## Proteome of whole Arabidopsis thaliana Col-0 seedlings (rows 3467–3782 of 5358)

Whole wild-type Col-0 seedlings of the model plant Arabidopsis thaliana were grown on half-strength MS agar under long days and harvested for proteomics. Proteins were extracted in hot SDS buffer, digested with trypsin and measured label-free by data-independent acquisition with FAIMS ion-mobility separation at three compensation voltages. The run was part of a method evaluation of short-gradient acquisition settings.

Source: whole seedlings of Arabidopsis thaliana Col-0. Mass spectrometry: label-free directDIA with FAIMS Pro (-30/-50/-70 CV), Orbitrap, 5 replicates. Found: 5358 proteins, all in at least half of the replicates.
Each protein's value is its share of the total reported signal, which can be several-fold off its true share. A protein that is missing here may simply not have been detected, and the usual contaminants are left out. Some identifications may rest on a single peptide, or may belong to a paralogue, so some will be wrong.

| rank | gene or accession | name | amount (ppm) | seen in |
| --- | --- | --- | --- | --- |
| 3467 | LAMP1 | Probable glutamate carboxypeptidase LAMP1 | 18 | 5/5 |
| 3468 | PCNA2 | Proliferating cell nuclear antigen 2 | 18 | 5/5 |
| 3469 | At3g58180 | Deoxyhypusine hydroxylase | 18 | 5/5 |
| 3470 | NSP4 | Thiohydroximate-O-sulfate sulfur/sulfate-lyase (nitrile-forming) NSP4 | 18 | 5/5 |
| 3471 | GAT1 | Thioredoxin M3, chloroplastic | 18 | 5/5 |
| 3472 | At2g41380 | S-adenosyl-L-methionine-dependent methyltransferases superfamily protein | 18 | 5/5 |
| 3473 | AT4G37210 | Tetratricopeptide repeat (TPR)-like superfamily protein | 18 | 5/5 |
| 3474 | AT5G05670 | signal recognition particle binding protein | 18 | 5/5 |
| 3475 | At1g30910 | Molybdenum cofactor sulfurase family protein | 18 | 5/5 |
| 3476 | COG4 | Conserved oligomeric Golgi complex subunit 4 | 18 | 5/5 |
| 3477 | At4g29670 | Thioredoxin-like 2-2, chloroplastic | 18 | 5/5 |
| 3478 | AT1G35340 | ATP-dependent protease La (LON) domain protein | 18 | 4/5 |
| 3479 | At5g64680 | Mediator-associated protein 2 | 18 | 5/5 |
| 3480 | XCP2 | Cysteine protease XCP2 | 18 | 5/5 |
| 3481 | At5g58410 | E3 ubiquitin-protein ligase listerin | 18 | 5/5 |
| 3482 | TH2 | Bifunctional TH2 protein, mitochondrial | 18 | 5/5 |
| 3483 | AT1G48460 | tRNA-processing ribonuclease BN | 18 | 5/5 |
| 3484 | GRF11 | 14-3-3-like protein GF14 omicron | 18 | 5/5 |
| 3485 | At2g44525 | NADH dehydrogenase ubiquinone 1 alpha subcomplex assembly factor-like protein (DUF498/DUF598) | 18 | 5/5 |
| 3486 | AT4G36530 | alpha/beta-Hydrolases superfamily protein | 18 | 5/5 |
| 3487 | AT1G30470 | SIT4 phosphatase-associated family protein | 18 | 5/5 |
| 3488 | SKL1 | Probable inactive shikimate kinase like 1, chloroplastic | 18 | 5/5 |
| 3489 | RBSK | Ribokinase | 18 | 5/5 |
| 3490 | U2AF65A | Splicing factor U2af large subunit A | 18 | 5/5 |
| 3491 | MIK2 | MDIS1-interacting receptor like kinase 2 | 18 | 5/5 |
| 3492 | NRPA2 | DNA-directed RNA polymerase I subunit 2 | 18 | 5/5 |
| 3493 | AT3G06670.1 | binding protein | 18 | 5/5 |
| 3494 | PBP2 | PYK10-binding protein 2 | 18 | 5/5 |
| 3495 | NCA1 | Protein NCA1 | 18 | 5/5 |
| 3496 | BHP | Serine/threonine-protein kinase 12 | 18 | 5/5 |
| 3497 | At2g42725 | transcription factor | 18 | 5/5 |
| 3498 | RAP | RAP domain-containing protein, chloroplastic | 18 | 5/5 |
| 3499 | GB1 | Guanine nucleotide-binding protein subunit beta | 18 | 5/5 |
| 3500 | ATTI4 | Defensin-like protein 196 | 18 | 5/5 |
| 3501 | OPT3 | Oligopeptide transporter 3 | 18 | 5/5 |
| 3502 | CESA1 | Cellulose synthase A catalytic subunit 1 [UDP-forming] | 18 | 5/5 |
| 3503 | AK2 | Aspartokinase 2, chloroplastic | 18 | 5/5 |
| 3504 | GB210 | Nuclear pore complex protein GP210 | 18 | 5/5 |
| 3505 | GDPD5 | Glycerophosphodiester phosphodiesterase GDPD5 | 18 | 5/5 |
| 3506 | DEK2 | DEK domain-containing chromatin-associated protein 2 | 18 | 5/5 |
| 3507 | At3g26760 | NAD(P)-binding Rossmann-fold superfamily protein | 18 | 5/5 |
| 3508 | At3g54130 | Ataxin-3 homolog | 18 | 5/5 |
| 3509 | At5g40190 | RNA ligase/cyclic nucleotide phosphodiesterase family protein | 18 | 5/5 |
| 3510 | At5g03430 | phosphoadenosine phosphosulfate (PAPS) reductase family protein | 18 | 5/5 |
| 3511 | PAP18 | Purple acid phosphatase 18 | 18 | 5/5 |
| 3512 | At2g35605 | SWIB/MDM2 domain superfamily protein | 18 | 5/5 |
| 3513 | TPR2 | Topless-related protein 2 | 18 | 5/5 |
| 3514 | AT3G05000.1 | Transport protein particle (TRAPP) component | 18 | 5/5 |
| 3515 | UCH1 | Ubiquitin carboxyl-terminal hydrolase | 18 | 5/5 |
| 3516 | At2g20280 | Zinc finger CCCH domain-containing protein 21 | 18 | 5/5 |
| 3517 | At1g59960 | NAD(P)-linked oxidoreductase superfamily protein | 18 | 5/5 |
| 3518 | At1g51538 | Aminotransferase-like%2C plant mobile domain family protein | 18 | 4/5 |
| 3519 | AT5G27970 | ARM repeat superfamily protein | 18 | 5/5 |
| 3520 | FMOGS-OX3 | Flavin-containing monooxygenase FMO GS-OX3 | 18 | 5/5 |
| 3521 | I-2 | Protein phosphatase inhibitor 2 | 18 | 5/5 |
| 3522 | At1g33680 | KH domain-containing protein | 18 | 5/5 |
| 3523 | AT3G11780 | MD-2-related lipid recognition domain-containing protein / ML domain-containing protein | 18 | 3/5 |
| 3524 | BOLA4 | Protein BOLA4, chloroplastic/mitochondrial | 18 | 5/5 |
| 3525 | AT5G04420 | Galactose oxidase/kelch repeat superfamily protein | 18 | 5/5 |
| 3526 | WLIM1 | LIM domain-containing protein WLIM1 | 18 | 5/5 |
| 3527 | SEC5A | Exocyst complex component SEC5A | 17 | 5/5 |
| 3528 | RPL13D | Large ribosomal subunit protein eL13x | 17 | 5/5 |
| 3529 | NTR1 | Thioredoxin reductase 1, mitochondrial | 17 | 5/5 |
| 3530 | At4g08350 | Putative transcription elongation factor SPT5 homolog 1 | 17 | 5/5 |
| 3531 | LAX1 | Auxin transporter-like protein 1 | 17 | 5/5 |
| 3532 | VRN1 | B3 domain-containing transcription factor VRN1 | 17 | 5/5 |
| 3533 | At2g44230 | At2g44230/F4I1.4 | 17 | 5/5 |
| 3534 | PXG3 | Probable peroxygenase 3 | 17 | 5/5 |
| 3535 | CBL3 | Calcineurin B-like protein 3 | 17 | 5/5 |
| 3536 | At5g11340 | Acyl-CoA N-acyltransferases (NAT) superfamily protein | 17 | 5/5 |
| 3537 | AIR3 | Subtilisin-like protease SBT5.3 | 17 | 5/5 |
| 3538 | MTERF4 | Transcription termination factor MTERF4, chloroplastic | 17 | 5/5 |
| 3539 | GEM | GLABRA2 expression modulator | 17 | 5/5 |
| 3540 | AAE5 | Probable acyl-activating enzyme 5, peroxisomal | 17 | 5/5 |
| 3541 | AT1G13730 | Nuclear transport factor 2 (NTF2) family protein with RNA binding (RRM-RBD-RNP motifs) domain-containing protein | 17 | 5/5 |
| 3542 | SAC5 | Phosphoinositide phosphatase SAC5 | 17 | 5/5 |
| 3543 | At5g16730 | WEB family protein At5g16730, chloroplastic | 17 | 5/5 |
| 3544 | AT5G23510 | Uncharacterized protein | 17 | 5/5 |
| 3545 | PBC2 | Proteasome subunit beta type-3-B | 17 | 5/5 |
| 3546 | ATR1 | NADPH--cytochrome P450 reductase 1 | 17 | 5/5 |
| 3547 | PAE12 | Pectin acetylesterase 12 | 17 | 5/5 |
| 3548 | AT4G26650 | RNA-binding (RRM/RBD/RNP motifs) family protein | 17 | 5/5 |
| 3549 | At3g07660 | flocculation protein (DUF1296) | 17 | 5/5 |
| 3550 | At5g02280 | SNARE-like superfamily protein | 17 | 5/5 |
| 3551 | At2g02050 | NADH dehydrogenase [ubiquinone] 1 beta subcomplex subunit 7 | 17 | 5/5 |
| 3552 | PERK1 | Proline-rich receptor-like protein kinase PERK1 | 17 | 5/5 |
| 3553 | PURU2/PURU1 | Formyltetrahydrofolate deformylase 2, mitochondrial | 17 | 5/5 |
| 3554 | CuAOgamma2 | Amine oxidase [copper-containing] gamma 2 | 17 | 5/5 |
| 3555 | AT5G61820 | stress up-regulated Nod 19 protein | 17 | 5/5 |
| 3556 | CM2 | Chorismate mutase 2 | 17 | 5/5 |
| 3557 | CRTISO | Prolycopene isomerase, chloroplastic | 17 | 5/5 |
| 3558 | PRP19A | Pre-mRNA-processing factor 19 homolog 1 | 17 | 5/5 |
| 3559 | At3g52610 | GATA zinc finger protein | 17 | 5/5 |
| 3560 | CHI-B | Basic endochitinase B | 17 | 5/5 |
| 3561 | At3g17930 | transmembrane protein | 17 | 5/5 |
| 3562 | RAPTOR1/RAPTOR2 | Regulatory-associated protein of TOR 1 | 17 | 5/5 |
| 3563 | MOCS2 | Molybdopterin synthase catalytic subunit | 17 | 5/5 |
| 3564 | At1g36320 | Uncharacterized protein | 17 | 5/5 |
| 3565 | CCB3 | Protein COFACTOR ASSEMBLY OF COMPLEX C SUBUNIT B CCB3, chloroplastic | 17 | 5/5 |
| 3566 | EGY2 | Probable zinc metalloprotease EGY2, chloroplastic | 17 | 5/5 |
| 3567 | BGAL5 | Beta-galactosidase 5 | 17 | 5/5 |
| 3568 | ALDH22A1 | Aldehyde dehydrogenase 22A1 | 17 | 5/5 |
| 3569 | ABCD1 | ABC transporter D family member 1 | 17 | 5/5 |
| 3570 | PDK | [Pyruvate dehydrogenase (acetyl-transferring)] kinase, mitochondrial | 17 | 5/5 |
| 3571 | ACBP2 | Acyl-CoA-binding domain-containing protein 2 | 17 | 5/5 |
| 3572 | At2g16630 | Pollen Ole e 1 allergen and extensin family protein | 17 | 5/5 |
| 3573 | TPR3 | Topless-related protein 3 | 17 | 4/5 |
| 3574 | SRP-54C | Signal recognition particle subunit SRP54 3 | 17 | 5/5 |
| 3575 | At3g25290 | Cytochrome b561 and DOMON domain-containing protein At3g25290 | 17 | 5/5 |
| 3576 | FOLB1 | Dihydroneopterin aldolase 1 | 17 | 5/5 |
| 3577 | KIN14B | Kinesin-like protein KIN-14B | 17 | 5/5 |
| 3578 | RPL2-N | Large ribosomal subunit protein uL2mz, N-terminal part | 17 | 5/5 |
| 3579 | At2g03420 | Uncharacterized protein At2g03420 | 17 | 4/5 |
| 3580 | AT3G07030 | Alba DNA/RNA-binding protein | 17 | 5/5 |
| 3581 | AT5G50110 | S-adenosyl-L-methionine-dependent methyltransferases superfamily protein | 17 | 5/5 |
| 3582 | VPS20.1 | Vacuolar protein sorting-associated protein 20 homolog 1 | 17 | 5/5 |
| 3583 | AT5G04440 | RAP release 2%2C galactose-binding-like domain protein%2C putative (DUF1997) | 17 | 5/5 |
| 3584 | AT5G07360 | Amidase family protein | 17 | 5/5 |
| 3585 | AT1G15420.1 | WD repeat protein | 17 | 5/5 |
| 3586 | AT4G17140.1 | pleckstrin homology (PH) domain-containing protein | 17 | 5/5 |
| 3587 | UGLYAH | (S)-ureidoglycine aminohydrolase | 17 | 5/5 |
| 3588 | UGD1 | UDP-glucose 6-dehydrogenase 1 | 17 | 5/5 |
| 3589 | ABCG32 | ABC transporter G family member 32 | 17 | 5/5 |
| 3590 | PAT24 | Protein S-acyltransferase 24 | 17 | 5/5 |
| 3591 | PIRL4 | Plant intracellular Ras-group-related LRR protein 4 | 17 | 5/5 |
| 3592 | TIP1-1 | Aquaporin TIP1-1 | 17 | 5/5 |
| 3593 | TRM9 | tRNA (carboxymethyluridine(34)-5-O)-methyltransferase | 17 | 5/5 |
| 3594 | AT2G46100 | Nuclear transport factor 2 (NTF2) family protein | 17 | 5/5 |
| 3595 | IPUT1 | Inositol phosphorylceramide glucuronosyltransferase 1 | 17 | 5/5 |
| 3596 | At4g22440 | Uncharacterized protein | 17 | 5/5 |
| 3597 | At1g19430 | Probable methyltransferase PMT28 | 17 | 5/5 |
| 3598 | SMC3 | Structural maintenance of chromosomes protein 3 | 17 | 3/5 |
| 3599 | AT2G43180 | Phosphoenolpyruvate carboxylase family protein | 17 | 5/5 |
| 3600 | GGCT2;3 | Gamma-glutamylcyclotransferase 2-3 | 17 | 5/5 |
| 3601 | RPS13B | Small ribosomal subunit protein uS15y | 17 | 5/5 |
| 3602 | THO1 | THO complex subunit 1 | 17 | 4/5 |
| 3603 | At1g75680 | Endoglucanase 10 | 17 | 5/5 |
| 3604 | BDX | Protein BIIDXI | 17 | 5/5 |
| 3605 | SQS1 | Squalene synthase 1 | 17 | 5/5 |
| 3606 | AT2G26780 | ARM repeat superfamily protein | 17 | 5/5 |
| 3607 | TOL6 | TOM1-like protein 6 | 17 | 5/5 |
| 3608 | WLIM2B | LIM domain-containing protein WLIM2b | 17 | 5/5 |
| 3609 | MPK6 | Mitogen-activated protein kinase 6 | 17 | 5/5 |
| 3610 | CYP86A2 | Cytochrome P450 86A2 | 17 | 5/5 |
| 3611 | At5g49555 | FAD/NAD(P)-binding oxidoreductase family protein | 17 | 5/5 |
| 3612 | EIF4B2 | Eukaryotic translation initiation factor 4B2 | 17 | 5/5 |
| 3613 | BGAL9 | Beta-galactosidase 9 | 17 | 5/5 |
| 3614 | AT4G34940.1 | armadillo repeat only 1 | 17 | 4/5 |
| 3615 | VAMP724 | Vesicle-associated membrane protein 724 | 17 | 5/5 |
| 3616 | PME35 | Probable pectinesterase/pectinesterase inhibitor 35 | 17 | 5/5 |
| 3617 | At5g11810 | rhomboid family protein | 17 | 5/5 |
| 3618 | AT5G54870.1 | inositol-1%2C4%2C5-trisphosphate 5-phosphatase | 17 | 5/5 |
| 3619 | At5g57040 | Lactoylglutathione lyase / glyoxalase I family protein | 17 | 5/5 |
| 3620 | PSY1 | Phytoene synthase 1, chloroplastic | 17 | 5/5 |
| 3621 | TMK1 | Receptor protein kinase TMK1 | 17 | 5/5 |
| 3622 | SWEETIE | Protein SWEETIE | 17 | 5/5 |
| 3623 | UPL3 | E3 ubiquitin-protein ligase UPL3 | 17 | 5/5 |
| 3624 | GPAT8 | Probable glycerol-3-phosphate acyltransferase 8 | 16 | 5/5 |
| 3625 | PMK | Phosphomevalonate kinase, peroxisomal | 16 | 5/5 |
| 3626 | PUX8 | Plant UBX domain-containing protein 8 | 16 | 5/5 |
| 3627 | AARE | Acylamino-acid-releasing enzyme | 16 | 5/5 |
| 3628 | AP1M2 | AP-1 complex subunit mu-2 | 16 | 5/5 |
| 3629 | At3g12345 | FKBP-type peptidyl-prolyl cis-trans isomerase | 16 | 5/5 |
| 3630 | VPS35C | Vacuolar protein sorting-associated protein 35C | 16 | 5/5 |
| 3631 | At1g68730 | Zim17-type zinc finger protein | 16 | 5/5 |
| 3632 | At2g18245 | alpha/beta-Hydrolases superfamily protein | 16 | 5/5 |
| 3633 | NPF8.1 | Protein NRT1/ PTR FAMILY 8.1 | 16 | 5/5 |
| 3634 | AT1G24800.1 | F-box family protein | 16 | 5/5 |
| 3635 | SMD1B | Small nuclear ribonucleoprotein SmD1b | 16 | 5/5 |
| 3636 | ENODL9 | Early nodulin-like protein 9 | 16 | 5/5 |
| 3637 | CAR10 | Protein C2-DOMAIN ABA-RELATED 10 | 16 | 5/5 |
| 3638 | COG2 | Conserved oligomeric Golgi complex subunit 2 | 16 | 5/5 |
| 3639 | AT3G54440 | glycoside hydrolase family 2 protein | 16 | 5/5 |
| 3640 | AT1G48110 | evolutionarily conserved C-terminal region 7 | 16 | 5/5 |
| 3641 | APR2 | 5'-adenylylsulfate reductase 2, chloroplastic | 16 | 5/5 |
| 3642 | COV1/LCV1 | Protein CONTINUOUS VASCULAR RING 1 | 16 | 5/5 |
| 3643 | At1g66250 | Glucan endo-1,3-beta-glucosidase 2 | 16 | 5/5 |
| 3644 | At4g07390 | Mannose-P-dolichol utilization defect 1 protein homolog 2 | 16 | 5/5 |
| 3645 | HST1 | Protein HASTY 1 | 16 | 5/5 |
| 3646 | PRA1D | PRA1 family protein D | 16 | 5/5 |
| 3647 | PIN3 | Auxin efflux carrier component 3 | 16 | 5/5 |
| 3648 | AT3G08960 | ARM repeat superfamily protein | 16 | 5/5 |
| 3649 | SOT17 | Cytosolic sulfotransferase 17 | 16 | 5/5 |
| 3650 | AT5G58100 | transmembrane protein | 16 | 5/5 |
| 3651 | AT3G12480.1 | nuclear factor Y%2C subunit C11 | 16 | 4/5 |
| 3652 | IPMS1 | 2-isopropylmalate synthase 1, chloroplastic | 16 | 5/5 |
| 3653 | XPT | Xylulose 5-phosphate/phosphate translocator, chloroplastic | 16 | 5/5 |
| 3654 | TOC132 | Translocase of chloroplast 132, chloroplastic | 16 | 5/5 |
| 3655 | At2g03980 | GDSL esterase/lipase At2g03980 | 16 | 5/5 |
| 3656 | AT1G09490 | NAD(P)-binding Rossmann-fold superfamily protein | 16 | 5/5 |
| 3657 | RBG6 | Small ribosomal subunit protein mS86 | 16 | 5/5 |
| 3658 | UGT71B1 | UDP-glycosyltransferase 71B1 | 16 | 5/5 |
| 3659 | At5g14790 | ARM repeat superfamily protein | 16 | 5/5 |
| 3660 | At3g04650 | FAD/NAD(P)-binding oxidoreductase family protein | 16 | 5/5 |
| 3661 | RBP47A | Polyadenylate-binding protein RBP47A | 16 | 5/5 |
| 3662 | KEU | SNARE-interacting protein KEULE | 16 | 5/5 |
| 3663 | AT3G04890 | adenine phosphoribosyltransferase-like protein%2C putative (DUF2358) | 16 | 5/5 |
| 3664 | AT1G22510 | E3 ubiquitin-protein ligase RNF170-like protein (DUF 1232) | 16 | 5/5 |
| 3665 | CDC25 | Dual specificity phosphatase Cdc25 | 16 | 5/5 |
| 3666 | At4g24130 | DUF538 family protein (Protein of unknown function%2C DUF538) | 16 | 5/5 |
| 3667 | CALS12 | Callose synthase 12 | 16 | 5/5 |
| 3668 | MOR1 | Protein MOR1 | 16 | 5/5 |
| 3669 | UBC27 | Ubiquitin-conjugating enzyme E2 27 | 16 | 4/5 |
| 3670 | NHX1 | Sodium/hydrogen exchanger 1 | 16 | 5/5 |
| 3671 | SMT3 | 24-methylenesterol C-methyltransferase 3 | 16 | 5/5 |
| 3672 | GRH1 | GRR1-like protein 1 | 16 | 5/5 |
| 3673 | ABCI21 | ABC transporter I family member 21 | 16 | 5/5 |
| 3674 | CYP22 | Peptidyl-prolyl cis-trans isomerase CYP22 | 16 | 4/5 |
| 3675 | D14 | Strigolactone esterase D14 | 16 | 5/5 |
| 3676 | At3g20720 | amino-terminal region of chorein | 16 | 4/5 |
| 3677 | AT5G18420 | CCR4-NOT transcription complex subunit | 16 | 5/5 |
| 3678 | AT5G13360 | Auxin-responsive GH3 family protein | 16 | 5/5 |
| 3679 | UBC35 | Ubiquitin-conjugating enzyme E2 35 | 16 | 5/5 |
| 3680 | WDR12 | Ribosome biogenesis protein WDR12 homolog | 16 | 5/5 |
| 3681 | SPPL3 | Signal peptide peptidase-like 3 | 16 | 5/5 |
| 3682 | At5g14120 | Major facilitator superfamily protein | 16 | 5/5 |
| 3683 | At4g25290 | DNA photolyase | 16 | 4/5 |
| 3684 | AT4G22720.1 | Actin-like ATPase superfamily protein | 16 | 5/5 |
| 3685 | HPAT1 | Hydroxyproline O-arabinosyltransferase 1 | 16 | 5/5 |
| 3686 | At4g15770 | RNA binding protein | 16 | 5/5 |
| 3687 | TKL-2 | Transketolase-2, chloroplastic | 16 | 5/5 |
| 3688 | AT5G55670 | RNA-binding (RRM/RBD/RNP motifs) family protein | 16 | 5/5 |
| 3689 | APR1 | 5'-adenylylsulfate reductase 1, chloroplastic | 16 | 5/5 |
| 3690 | UMK2 | Probable UMP-CMP kinase 2 | 16 | 5/5 |
| 3691 | AT3G17365 | S-adenosyl-L-methionine-dependent methyltransferases superfamily protein | 16 | 5/5 |
| 3692 | AT4G00560 | NAD(P)-binding Rossmann-fold superfamily protein | 16 | 5/5 |
| 3693 | RPL39B | Large ribosomal subunit protein eL39y | 16 | 5/5 |
| 3694 | AT1G66520 | formyltransferase | 15 | 5/5 |
| 3695 | At3g14920 | Peptide-N4-(N-acetyl-beta-glucosaminyl)asparagine amidase A protein | 15 | 5/5 |
| 3696 | VHA-E3 | V-type proton ATPase subunit E3 | 15 | 5/5 |
| 3697 | At3g09570 | Lung seven transmembrane receptor family protein | 15 | 5/5 |
| 3698 | RFC4 | Replication factor C subunit 4 | 15 | 3/5 |
| 3699 | At4g29270 | HAD superfamily%2C subfamily IIIB acid phosphatase | 15 | 5/5 |
| 3700 | PER63 | Peroxidase 63 | 15 | 5/5 |
| 3701 | ROPGAP6/ROPGAP7 | Rho GTPase-activating protein 6 | 15 | 5/5 |
| 3702 | PEX14 | Peroxisomal membrane protein PEX14 | 15 | 5/5 |
| 3703 | NIFU2 | NifU-like protein 2, chloroplastic | 15 | 5/5 |
| 3704 | At1g77550 | tubulin-tyrosine ligase | 15 | 5/5 |
| 3705 | At1g66680 | S-adenosyl-L-methionine-dependent methyltransferases superfamily protein | 15 | 5/5 |
| 3706 | CCaP2 | Cytosolic calcium-binding protein 2 | 15 | 5/5 |
| 3707 | RIN1 | RuvB-like protein 1 | 15 | 5/5 |
| 3708 | MPK8 | Mitogen-activated protein kinase 8 | 15 | 5/5 |
| 3709 | MES14 | Putative methylesterase 14, chloroplastic | 15 | 5/5 |
| 3710 | AT3G05600 | alpha/beta-Hydrolases superfamily protein | 15 | 5/5 |
| 3711 | AT1G59710 | actin cross-linking protein (DUF569) | 15 | 5/5 |
| 3712 | AT2G14835 | RING/U-box superfamily protein | 15 | 5/5 |
| 3713 | At4g33945 | ARM repeat superfamily protein | 15 | 5/5 |
| 3714 | BIO2 | Biotin synthase, mitochondrial | 15 | 5/5 |
| 3715 | CYP96A15 | Alkane hydroxylase MAH1 | 15 | 5/5 |
| 3716 | At1g12010 | 1-aminocyclopropane-1-carboxylate oxidase 3 | 15 | 5/5 |
| 3717 | ALG9 | Alpha-1,2-mannosyltransferase ALG9 | 15 | 5/5 |
| 3718 | AT4G13350 | NSP (nuclear shuttle protein)-interacting GTPase | 15 | 5/5 |
| 3719 | BSK7 | Serine/threonine-protein kinase BSK7 | 15 | 5/5 |
| 3720 | At1g15480 | Pentatricopeptide repeat-containing protein At1g15480, mitochondrial | 15 | 5/5 |
| 3721 | QS | Quinolinate synthase, chloroplastic | 15 | 5/5 |
| 3722 | PAO5 | Probable polyamine oxidase 5 | 15 | 5/5 |
| 3723 | UGE2 | UDP-glucose 4-epimerase 2 | 15 | 5/5 |
| 3724 | At3g13560 | Glucan endo-1,3-beta-glucosidase 4 | 15 | 5/5 |
| 3725 | AT5G50840 | alpha-taxilin-like protein | 15 | 5/5 |
| 3726 | AT5G16280.1 | Tetratricopeptide repeat (TPR)-like superfamily protein | 15 | 5/5 |
| 3727 | FLS1 | Flavonol synthase/flavanone 3-hydroxylase | 15 | 5/5 |
| 3728 | At1g02370 | Pentatricopeptide repeat-containing protein At1g02370, mitochondrial | 15 | 5/5 |
| 3729 | At1g64760 | Glucan endo-1,3-beta-glucosidase 8 | 15 | 5/5 |
| 3730 | RH7 | DEAD-box ATP-dependent RNA helicase 7 | 15 | 5/5 |
| 3731 | SCPL11 | Serine carboxypeptidase-like 11 | 15 | 5/5 |
| 3732 | At5g44320 | Eukaryotic translation initiation factor 3 subunit 7 (eIF-3) | 15 | 5/5 |
| 3733 | CURT1D | Protein CURVATURE THYLAKOID 1D, chloroplastic | 15 | 5/5 |
| 3734 | AAE13 | Malonate--CoA ligase | 15 | 5/5 |
| 3735 | RBP45C | Polyadenylate-binding protein RBP45C | 15 | 5/5 |
| 3736 | UPL2 | E3 ubiquitin-protein ligase UPL2 | 15 | 5/5 |
| 3737 | At3g03590 | SWIB/MDM2 domain superfamily protein | 15 | 5/5 |
| 3738 | CRY1 | Cryptochrome-1 | 15 | 5/5 |
| 3739 | AT2G46560 | transducin family protein / WD-40 repeat family protein | 15 | 5/5 |
| 3740 | CRR41 | Protein CHLORORESPIRATORY REDUCTION 41, chloroplastic | 15 | 5/5 |
| 3741 | UPF1 | Regulator of nonsense transcripts 1 homolog | 15 | 5/5 |
| 3742 | RPS26C | Small ribosomal subunit protein eS26x | 15 | 5/5 |
| 3743 | CPK11 | Calcium-dependent protein kinase 11 | 15 | 5/5 |
| 3744 | CPN60B4 | Chaperonin 60 subunit beta 4, chloroplastic | 15 | 5/5 |
| 3745 | APUM5 | Pumilio homolog 5 | 15 | 5/5 |
| 3746 | VAMP713 | Vesicle-associated membrane protein 713 | 15 | 5/5 |
| 3747 | GNAT7 | GCN5-related N-acetyltransferase 7, chloroplastic | 15 | 5/5 |
| 3748 | AT4G40000.1 | S-adenosyl-L-methionine-dependent methyltransferases superfamily protein | 15 | 5/5 |
| 3749 | TMN7 | Transmembrane 9 superfamily member 7 | 15 | 5/5 |
| 3750 | AT5G35430.1 | Tetratricopeptide repeat (TPR)-like superfamily protein | 15 | 5/5 |
| 3751 | At5g08160 | serine/threonine protein kinase 3 | 15 | 5/5 |
| 3752 | UXT3 | UDP-xylose transporter 3 | 15 | 5/5 |
| 3753 | AIR9 | 187-kDa microtubule-associated protein AIR9 | 15 | 5/5 |
| 3754 | VTE4 | Tocopherol O-methyltransferase, chloroplastic | 15 | 5/5 |
| 3755 | PEX11C | Peroxisomal membrane protein 11C | 15 | 5/5 |
| 3756 | GSTF4 | Glutathione S-transferase F4 | 15 | 5/5 |
| 3757 | AT2G18770 | P-loop containing nucleoside triphosphate hydrolases superfamily protein | 15 | 5/5 |
| 3758 | At1g27190 | Probable inactive receptor kinase At1g27190 | 15 | 5/5 |
| 3759 | NIFU1 | NifU-like protein 1, chloroplastic | 15 | 5/5 |
| 3760 | KNAT5/KNAT4/KNAT3 | Homeobox protein knotted-1-like 5 | 15 | 5/5 |
| 3761 | CKB1 | Casein kinase II subunit beta-1 | 15 | 5/5 |
| 3762 | NUDT23 | Nudix hydrolase 23, chloroplastic | 15 | 5/5 |
| 3763 | AT3G28760 | 3-dehydroquinate synthase | 15 | 5/5 |
| 3764 | HIPL2 | HIPL2 protein | 15 | 5/5 |
| 3765 | AT3G04490 | exportin-4 protein | 15 | 5/5 |
| 3766 | NIFU4 | NifU-like protein 4, mitochondrial | 15 | 5/5 |
| 3767 | At4g11790 | Pleckstrin homology (PH) domain superfamily protein | 15 | 5/5 |
| 3768 | RPI2 | Probable ribose-5-phosphate isomerase 2 | 15 | 5/5 |
| 3769 | At2g37230 | Large ribosomal subunit protein mL102 (rPPR5) | 15 | 5/5 |
| 3770 | FMOGS-OX5 | Flavin-containing monooxygenase FMO GS-OX5 | 15 | 5/5 |
| 3771 | AT4G10000 | Thioredoxin family protein | 15 | 5/5 |
| 3772 | At5g48335 | At5g48335 | 15 | 5/5 |
| 3773 | PER17 | Peroxidase 17 | 15 | 5/5 |
| 3774 | AT4G24270 | EMBRYO DEFECTIVE 140 | 15 | 5/5 |
| 3775 | SH3P2 | SH3 domain-containing protein 2 | 15 | 5/5 |
| 3776 | At3g20170 | ARM repeat superfamily protein | 15 | 5/5 |
| 3777 | PLDGAMMA1 | Phospholipase D gamma 1 | 15 | 5/5 |
| 3778 | BCHA2 | BEACH domain-containing protein A2 | 15 | 5/5 |
| 3779 | LRX4 | Leucine-rich repeat extensin-like protein 4 | 15 | 5/5 |
| 3780 | EDR1 | Serine/threonine-protein kinase EDR1 | 15 | 5/5 |
| 3781 | At4g37300 | maternal effect embryo arrest 59 | 15 | 5/5 |
| 3782 | EMB514 | Protein EMBRYO DEFECTIVE 514 | 15 | 5/5 |